**PF3D7_1251200 – Coronin in Plasmodium falciparum**

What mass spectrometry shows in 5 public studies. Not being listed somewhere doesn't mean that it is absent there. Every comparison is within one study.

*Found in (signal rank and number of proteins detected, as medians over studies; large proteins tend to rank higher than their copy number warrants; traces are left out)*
cultured cells (Plasmodium falciparum with Homo sapiens); #720 of 2500 (1 study)
gametocytes; #1100 of 4300 (1 study)
cultured cells; #1700 of 3800 (2 studies, 1300 to 2200)
asexual blood stage (Plasmodium falciparum with Homo sapiens); #3600 of 5900 (1 study)

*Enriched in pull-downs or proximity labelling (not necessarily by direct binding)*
PhIL1-BirA-GFP with biotin vs wild-type 3D7 with biotin — streptavidin pull-downs from Plasmodium falciparum PfPhIL1-BirA-GFP blood-stage parasites vs streptavidin pull-downs from Plasmodium falciparum 3D7 blood-stage parasites — 3.6× (n=2)
PhIL1-BirA-GFP with biotin vs wild-type 3D7 with biotin — streptavidin pull-downs from Plasmodium falciparum PfPhIL1-BirA-GFP blood-stage parasites, biotinylated peptide eluate vs streptavidin pull-downs from Plasmodium falciparum 3D7 blood-stage parasites, biotinylated peptide eluate — 3.4× (n=2)